**PC 25:1_16:0**

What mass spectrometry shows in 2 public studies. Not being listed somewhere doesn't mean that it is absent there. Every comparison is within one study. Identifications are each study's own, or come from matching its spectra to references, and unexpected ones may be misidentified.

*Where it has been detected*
- superior frontal grey matter (Homo sapiens)  1 study
- superior frontal white matter (Homo sapiens)  1 study
- superior parietal grey matter (Homo sapiens)  1 study
- superior parietal white matter (Homo sapiens)  1 study
- MIA PaCa-2 cells (Homo sapiens)  1 study